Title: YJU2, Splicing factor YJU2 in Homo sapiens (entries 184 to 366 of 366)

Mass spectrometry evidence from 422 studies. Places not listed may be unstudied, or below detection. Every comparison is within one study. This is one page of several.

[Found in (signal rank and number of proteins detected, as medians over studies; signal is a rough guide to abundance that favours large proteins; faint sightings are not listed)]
DAOY cells  rank 3700 of 5900 (2 studies, 3100 to 4400)
UT-7 cells  rank 3700 of 5900 (1 study)
HEK293T cells (Homo sapiens with Severe acute respiratory syndrome coronavirus 2)  rank 3500 of 5200 (1 study)
NB1 cells  rank 4500 of 8300 (2 studies, 4200 to 4700)
MDA-MB-231-LM2 cells  rank 3700 of 5600 (1 study)
fibroblasts (Homo sapiens with Human betaherpesvirus 5)  rank 4100 of 6900 (1 study)
PANC-1 cells  rank 4500 of 8200 (2 studies)
A549 cells (Homo sapiens with Simian adenovirus Y25 with Severe acute respiratory syndrome coronavirus 2)  rank 4000 of 6400 (1 study)
HUVEC  rank 4600 of 8500 (3 studies, 4000 to 5600)
MD55A3 cells  rank 4300 of 7700 (1 study)
AMO-1 cells  rank 3600 of 5300 (1 study)
Huh7 cells (Homo sapiens with SARS coronavirus)  rank 4000 of 6500 (1 study)
SU.86.86 cells  rank 4500 of 7900 (1 study)
cultured cancer cells  rank 4600 of 8300 (1 study)
colon organoids  rank 4300 of 7500 (1 study)
LS1034 cells  rank 4500 of 7900 (1 study)
placenta barrier model  rank 4300 of 7200 (1 study)
DU145 cells  rank 4000 of 6200 (2 studies, 3600 to 4300)
HFFF-TERT fibroblasts (Homo sapiens with Human betaherpesvirus 5)  rank 4200 of 7000 (2 studies, 3500 to 4900)
cervical squamous cell carcinoma cells  rank 4000 of 6300 (1 study)
HMy2.C1R cells  rank 4400 of 7700 (1 study)
iPSC-derived neural cells  rank 4600 of 8300 (1 study)
SK-MEL-2 cells  rank 4500 of 8000 (1 study)
peripheral blood leukemia cells  rank 3800 of 5500 (1 study)
GAMG cells  rank 4100 of 6600 (1 study)
EBC-1 cells  rank 4300 of 7100 (1 study)
cultured breast cell line  rank 4300 of 6900 (1 study)
liver endothelial cells  rank 4700 of 8400 (1 study)
iPSC-derived cardiomyocytes  rank 4100 of 6200 (3 studies, 2100 to 4700)
LPS141 cells  rank 4200 of 6600 (1 study)
OVCAR-8 cells  rank 4200 of 6600 (1 study)
iPSC-derived neurons  rank 4700 of 8100 (3 studies, 4100 to 4700)
melanoma cells  rank 4500 of 7400 (1 study)
MelJuSo cells  rank 4200 of 6700 (1 study)
1BR3-hTERT cells  rank 4500 of 7400 (1 study)
HT-29 cells  rank 4800 of 8300 (4 studies, 2900 to 5900)
medulloblastoma tumor  rank 4700 of 8300 (1 study)
MEG-01 cells  rank 4500 of 7400 (1 study)
foreskin fibroblasts  rank 4900 of 9000 (1 study)
A549-hACE2 cells (Homo sapiens with Severe acute respiratory syndrome coronavirus 2)  rank 4300 of 6700 (1 study)
RCC4 cells  rank 4200 of 6300 (1 study)
VCaP cells  rank 4400 of 7100 (1 study)
A549 cells (Homo sapiens with Influenza A virus)  rank 5000 of 8800 (2 studies, 4200 to 5800)
NCI-H1568 cells  rank 4500 of 7200 (1 study)
prostate cancer organoids  rank 4500 of 7100 (1 study)
SH-SY5Y cells  rank 4900 of 8600 (8 studies, middle half 3800 to 5100)
MCF7 and T47D cells  rank 4600 of 7400 (1 study)
HaCaT cells  rank 5000 of 8400 (3 studies, 2700 to 5300)
WM239A cells  rank 4600 of 7200 (1 study)
MDA-MB-468 cells  rank 5100 of 8800 (2 studies, 4400 to 5800)
A549-hACE2 cells  rank 4500 of 6700 (1 study)
giant cell tumor of bone cells  rank 4600 of 7000 (1 study)
gastric cancer cell lines  rank 4800 of 7500 (1 study)
iPSC-derived microglia  rank 4500 of 6500 (1 study)
PSN1 cells  rank 5200 of 8900 (1 study)
SW1990 cells  rank 4700 of 7000 (1 study)
H441 cells  rank 4800 of 7600 (1 study)
cardiac endothelial cells  rank 5200 of 8400 (1 study)
BE(2)-C cells  rank 4900 of 7400 (1 study)
H460 cells  rank 4600 of 6500 (1 study)
iPSC-derived dopaminergic neurons  rank 5300 of 8800 (1 study)
exocrine pancreas  rank 4700 of 6700 (1 study)
OVCAR-3 cells  rank 5300 of 8700 (2 studies, 4700 to 5900)
MEL202 R625G-DEG cells  rank 5100 of 7900 (1 study)
osteosarcoma cells  rank 4800 of 7100 (1 study)
blood outgrowth endothelial cells  rank 5200 of 8300 (1 study)
BT-20 cells  rank 5200 of 8100 (1 study)
HMC3 cells  rank 5200 of 8100 (2 studies, 5100 to 5200)
MCF10A cells  rank 4900 of 7400 (3 studies, 4700 to 6500)
GSC456 glioblastoma stem cells  rank 4900 of 7000 (1 study)
lentoid bodies  rank 5500 of 8700 (1 study)
colorectal tumor  rank 6000 of 10000 (1 study)
D283 Med cells  rank 5900 of 9600 (1 study)
ARPE-19 cells  rank 5500 of 8300 (1 study)
endothelial colony forming cells  rank 5500 of 8300 (1 study)
Flp-In T-REx 293 cells  rank 5500 of 8300 (1 study)
neural stem cells  rank 5700 of 8400 (2 studies, 4400 to 7000)
ovarian tumor  rank 6100 of 8900 (1 study)
iPSC-derived macrophages  rank 6300 of 9100 (1 study)

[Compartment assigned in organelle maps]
nucleus  U2OS cells, Flp-In 293 cells, CFBE41o- cells
cytosol (UniProt gives nucleus)  A549 cells

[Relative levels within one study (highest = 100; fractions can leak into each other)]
haematopoietic and lymphoid cancer cell lines 100, bone cancer cell lines 78, esophagus cancer cell lines 75, stomach cancer cell lines 65, down to thyroid cancer cells 40
induced pluripotent stem cells 100, embryoid bodies 93, foreskin fibroblasts 34
induced pluripotent stem cells 100, HT-29 cells 52, RKO cells 41
KYSE-270 cells 100, COR-L24 cells 97, SU.86.86 cells 76, TT cells 35
induced pluripotent stem cells 100, HUVEC 39, iPSC-derived endothelial cells 35
Hep3B cells 100, Huh7 cells 66, HuH-1 cells 63, PLC/PRF/5 cells 40, down to SNU-182 cells 11
NCI-H1975 cells 100, LPS141 cells 85, NCI-H2030 cells 78, SK-MEL-147 cells 74, down to MCF7 cells 47
Hep3B cells 100, Huh7 cells 66, HuH-1 cells 63, PLC/PRF/5 cells 39, down to SNU-182 cells 11

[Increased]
EBV infection (2 days) vs uninfected [primary B cells isolated from human peripheral blood and cultured]: 1.4× (n=3)
3D culture vs 2D culture [human C3A hepatocellular carcinoma cells]: 1.7× (n=3)
STM METTL3 inhibitor vs DMSO [cultured human cells]: 1.4× (n=4)
hypoxia (1% O2, 1 week) vs normoxia (21% O2) [human HEK293 wild-type cells]: 1.6× (n=3)
iPSC 201B7 vs parental dermal fibroblasts [human induced pluripotent stem cells 201B7 vs human dermal fibroblasts HDF1388 in culture]: 4.1× (n=3)
chronic BRAF-inhibitor resistant vs parental, both DMSO-treated [human K029A melanoma cells]: 1.6× (n=3)
large cell neuroendocrine carcinoma vs adenocarcinoma [early-stage non-small cell lung cancer tumours]: 1.4× (n=10)
DNMT3L knockout vs wild type [chromatin-enriched fraction of human H9 naive pluripotent stem cells]: 1.6× (n=3)
5 uM brequinar (7 days) vs DMSO [human PaTu-8902 pancreatic cancer cells]: 1.3× (n=3)
long-term zinc treatment vs untreated [human PC-3 prostate cancer cells]: 2.2× (n=3)
CPSF6 knockdown vs non-silencing control, both at 37 °C [human U-2 OS osteosarcoma cells]: 1.5× (n=4)
32 °C vs 37 °C in non-silencing control cells [human U-2 OS osteosarcoma cells]: 1.6× (n=4)

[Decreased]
6 Gy irradiation (48 h) vs untreated, in PBRM1 knockout cells [human 1BR3-hTERT immortalized fibroblasts]: 1.6× (n=2)
22Rv1 prostate cancer cells vs benign RWPE-1 cells, both in MEM [human 22Rv1 prostate cancer cells vs human RWPE-1 benign prostate epithelial cells]: 1.7× (n=3)
bleomycin (60 ug/mL, 72 h) vs DMSO control [human A549 lung adenocarcinoma cells]: 2× (n=5)
osteogenic induction for 14 days vs growth medium (day 0), mock control cells [human ASC/TERT1 adipose-derived mesenchymal stem cells carrying an empty vector]: 3.1× (n=3)
cortical organoids (IDMA medium) vs undifferentiated iPSCs [10-week cortical organoids differentiated from human induced pluripotent stem cells vs human induced pluripotent stem cells (UCLiOO017-A-1 line)]: 2.9× (n=3)
covalent PIN1 inhibitor CL71 vs DMSO [cultured human cells]: 1.3× (n=2)
embryoid body differentiation vs undifferentiated stem cells [embryoid bodies differentiated from human HS980 embryonic stem cells vs human HS980 embryonic stem cells]: 1.4× (n=3)
YRDC knockdown vs control knockdown, both in high threonine medium [human GSC456 glioblastoma stem cells]: 1.3× (n=4)
chronic heat stress 39 °C for 4 days vs 37 °C, Hsp90β knockout [human HEK293T cells]: 1.6× (n=3)
miR-940 overexpression vs control pre-miR transfection [human HT-1080 fibrosarcoma cells]: 2.5× (n=4)
PHD2 and GSTP1 double knockout vs control [human HT29 colorectal cancer cells]: 1.8× (n=3)
day 7 vs day 0 of differentiation [human imBMEP-A immortalized bone marrow erythroid progenitor cells]: 3.3× (n=8)
replicative senescent vs proliferative, both ATP-supplemented [NP-40-insoluble fraction of human IMR90 lung fibroblasts]: 3.2× (n=4)
replicative senescent vs proliferative [NP-40-soluble fraction of human IMR90 lung fibroblasts]: 1.8× (n=4)
replicative senescent vs proliferative, both ATP-supplemented [NP-40-soluble fraction of human IMR90 lung fibroblasts]: 1.8× (n=4)
replicative senescent vs proliferative [total lysate of human IMR90 lung fibroblasts]: 1.9× (n=4)
replicative senescence vs proliferative cells [human IMR90 lung fibroblasts]: 1.6× (n=4)
induced hepatocytes vs iPSCs, both control [induced hepatocytes differentiated from human iPSCs in culture vs human induced pluripotent stem cells]: 3.2× (n=5)
Ngn2-induced neurons (18 days) vs hiPSCs [human hiPSC-derived Ngn2-induced neurons vs human hiPSCs]: 7.6× (n=2)
day 2 vs day 0 of neuronal differentiation [H9 human embryonic stem cells differentiating into induced neurons by NGN2 induction]: 1.5× (n=2)
day 4 vs day 0 of neuronal differentiation [H9 human embryonic stem cells differentiating into induced neurons by NGN2 induction]: 2.1× (n=2)
day 6 vs day 0 of neuronal differentiation [H9 human embryonic stem cells differentiating into induced neurons by NGN2 induction]: 2.2× (n=2)
day 8 vs day 0 of neuronal differentiation [H9 human embryonic stem cells differentiating into induced neurons by NGN2 induction]: 2.1× (n=2); this study has 2 more such comparisons
day 7 of neuronal induction vs undifferentiated iPSCs [human iPSC-derived cells carrying doxycycline-inducible NGN2, cultured feeder-free]: 2.7× (n=3)
day 14 of neuronal induction vs undifferentiated iPSCs [human iPSC-derived cells carrying doxycycline-inducible NGN2, cultured feeder-free]: 2.3× (n=3)
day 60 vs day 5 of maturation, cTnC D65A mutant [human iPSC-derived cardiomyocytes]: 2.4× (n=3)
iPSC-derived endothelial cells (day 21) vs undifferentiated iPSCs [human iPSC-derived endothelial cells vs human induced pluripotent stem cells]: 2.7× (n=3)
day 17 of differentiation vs day 0 [human induced pluripotent stem cells differentiated into keratinocytes in culture]: 1.8× (n=5)
day 7 of neuronal differentiation vs undifferentiated iPSCs [human KOLF2.1J iPSCs differentiated into neurons in culture]: 3.1× (n=5)
day 10 of neuronal differentiation vs undifferentiated iPSCs [human KOLF2.1J iPSCs differentiated into neurons in culture]: 3.6× (n=5)
day 21 of neuronal differentiation vs undifferentiated iPSCs [human KOLF2.1J iPSCs differentiated into neurons in culture]: 4.7× (n=5)
day 5 vs day 0 of doxycycline-induced NGN3 differentiation [human NGN3-inducible iPSC-derived neurons (NGN3m line) differentiated in culture]: 2.4× (n=3)
day 5 vs day 3 of doxycycline-induced NGN3 differentiation [human NGN3-inducible iPSC-derived neurons (NGN3m line) differentiated in culture]: 2.7× (n=3)
day 7 of differentiation vs day 0 iPSCs [human Ff-I01 iPSCs differentiated into hepatocyte-like cells in 2D culture]: 1.5× (n=3)
day 9 of differentiation vs day 0 iPSCs [human Ff-I01 iPSCs differentiated into hepatocyte-like cells in 2D culture]: 1.9× (n=3)
day 11 of differentiation vs day 0 iPSCs [human Ff-I01 iPSCs differentiated into hepatocyte-like cells in 2D culture]: 2.3× (n=3)
day 13 of differentiation vs day 0 iPSCs [human Ff-I01 iPSCs differentiated into hepatocyte-like cells in 2D culture]: 3.2× (n=3); this study has 2 more such comparisons
LNCaP prostate cancer cells vs benign RWPE-1 cells, both in MEM [human LNCaP prostate cancer cells vs human RWPE-1 benign prostate epithelial cells]: 1.6× (n=3)
co-culture with neural progenitor cells vs spheroids alone [human MCF-7 breast cancer cells FACS-sorted from 3D spheroids]: 1.5× (n=4)
palbociclib (7 days) vs DMSO, in serum-containing medium [human MDA-MB-231 breast cancer cells]: 2× (n=2)
palbociclib (7 days) vs DMSO, serum-free medium for the last 24 h [human MDA-MB-231 breast cancer cells]: 2× (n=3)
WEHI-092 (10 µM, 24 h) vs DMSO [human MDA-MB-231 breast cancer cells]: 1.6× (n=4)
dexamethasone plus spironolactone 10 µM vs solvent control [human MM1.S multiple myeloma cells]: 1.8× (n=4)
dexamethasone plus spironolactone 10 µM vs dexamethasone alone [human MM1.S multiple myeloma cells]: 1.7× (n=4)
PC3 prostate cancer cells vs benign RWPE-1 cells, both in MEM [human PC3 prostate cancer cells vs human RWPE-1 benign prostate epithelial cells]: 2× (n=3)
palbociclib 6 days vs 2 days [human RPE1 cells arrested in G1 with palbociclib]: 1.8× (n=3)
palbociclib alone (enlarged) vs palbociclib plus Torin1 for 6 days [human RPE1 cells arrested in G1 with palbociclib]: 1.5× (n=3)
enlarged cells vs contact-inhibited cells, both in palbociclib for 6 days [human RPE1 cells arrested in G1 with palbociclib]: 1.6× (n=3)
10 µM TCBPA vs DMSO (4 days) [in vitro differentiated human SGBS adipocytes]: 2.2× (n=4)
10 µM TCBPA vs DMSO (8 days) [in vitro differentiated human SGBS adipocytes]: 2.3× (n=4)
differentiated vs undifferentiated, wild type [human SH-SY5Y neuroblastoma cells]: 2.5× (n=3)
retinoic acid in 10% FBS for 6 days vs undifferentiated [human SH-SY5Y neuroblastoma cells]: 1.9× (n=3)
differentiation for 10 days vs undifferentiated, wild type [human SH-SY5Y neuroblastoma cells]: 1.8× (n=3)
DOT1L inhibitor plus EZH2 inhibitor vs DMSO [human SU-DHL-6 diffuse large B cell lymphoma cells]: 1.9× (n=4)
2% DMSO vs N2B27 medium without DMSO [human naive pluripotent stem cells differentiated in 2D culture toward trophectoderm]: 1.9×
DON plus prostratin vs untreated [human U937 promonocytic cells]: 1.4× (n=3)
aging vs control [human WI-38 fibroblast cells]: 3.2×

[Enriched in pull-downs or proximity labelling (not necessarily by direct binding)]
BirA*-ARGLU1 pull-down vs BirA* alone, both vehicle-treated [BioID streptavidin pull-downs of BirA*-ARGLU1 from human Flp-In T-REx 293 cells vs streptavidin pull-downs of BirA* control from human Flp-In T-REx 293 cells]: quantified only in ARGLU1 vehicle (n=2)
BirA*-GR pull-down vs BirA* alone, both with dexamethasone [BioID streptavidin pull-downs of BirA*-GR from human Flp-In T-REx 293 cells vs streptavidin pull-downs of BirA* control from human Flp-In T-REx 293 cells]: quantified only in GR Dex (n=2)
BirA*-FTO pull-down vs NLS-BirA* [streptavidin BioID pull-downs from human HEK293 T-REx Flp-In cells]: 2.8× (n=4)
EYA4-APEX vs cytosolic APEX [APEX proximity-labelling streptavidin pull-downs from human HEK293 cells expressing mu-opioid receptor]: 5.4× (n=3)
BirA*Flag-tLT330 pull-down vs BirA*Flag alone [streptavidin pull-downs from human HEK293 cells]: 3.1× (n=3)
tLT330-BirA*Flag pull-down vs BirA*Flag alone [streptavidin pull-downs from human HEK293 cells]: 4.4× (n=3)
ERα-Flag BAR without doxycycline vs with doxycycline (ERα-Flag silenced) [anti-Flag BAR pull-downs from human MCF7-Tet-Off cells with inducible ERα-Flag]: 6.3× (n=3)
ERα BAR vs no-primary-antibody control [BAR pull-downs from human MCF7 cells]: quantified only in ERα BAR (n=3)
NS5 BioID vs negative control [BioID proximity-labelled proteins from human T-REx HEK293 cells]: 2.6× (n=4)
TurboID-Δ133p53α pull-down vs TurboID alone [streptavidin pull-downs from human U2OS Flp-In T-REx cells expressing TurboID fusions, induced with tetracycline for 24 h]: quantified only in Δ133p53α (n=3)
TurboID-Δ133p53β pull-down vs TurboID alone [streptavidin pull-downs from human U2OS Flp-In T-REx cells expressing TurboID fusions, induced with tetracycline for 24 h]: quantified only in Δ133p53β (n=3)
TurboID-Δ40p53α pull-down vs TurboID alone [streptavidin pull-downs from human U2OS Flp-In T-REx cells expressing TurboID fusions, induced with tetracycline for 24 h]: quantified only in Δ40p53α (n=3)

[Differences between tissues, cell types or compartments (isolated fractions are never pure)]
blood outgrowth endothelial cells vs umbilical vein endothelial cells, both untreated [Homo sapiens]: 1.8× lower (n=3)
cancer-associated fibroblasts vs cancer cell lines [Homo sapiens]: 3.4× lower (n=3)
fibroblasts vs iPSCs [Homo sapiens]: 2.9× lower (n=3)
foreskin fibroblasts vs H9 embryonic stem cells [Homo sapiens]: 1.7× lower (n=3)
foreskin fibroblasts vs HS980 embryonic stem cells [Homo sapiens]: 1.6× lower (n=3)
HT-29 cells vs iPSCs [Homo sapiens]: 1.8× lower (n=3)
HUVECs vs iPSCs [Homo sapiens]: 2.4× lower (n=3)
RKO cells vs iPSCs [Homo sapiens]: 2.4× lower (n=3)

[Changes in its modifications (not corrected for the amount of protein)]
S179 phosphorylation (Q9BW85): 30 min anti-IgM stimulation vs unstimulated, both with DMSO solvent [human BL-2 Burkitt lymphoma cells]: 2.8× higher (n=2)
S211 and/or S213 phosphorylation (Q9BW85): overnight delay vs direct processing, both snap-frozen [mononuclear cells from acute myeloid leukemia patient blood, snap-frozen]: 2.9× lower (n=2)
S211 and/or S213 phosphorylation (Q9BW85): cisplatin for 24 h vs untreated, V5-CT45 cells [human OVCAR5 ovarian cancer cells]: 2.8× higher (n=4)
S213 and/or S220 phosphorylation (Q9BW85): USP7 inhibitor (4 h) vs untreated [human retinal pigment epithelial cells]: 1.3× lower (n=2)
S213 and/or S220 phosphorylation (Q9BW85): okadaic acid vs untreated [human retinal pigment epithelial cells]: 1.4× lower (n=3)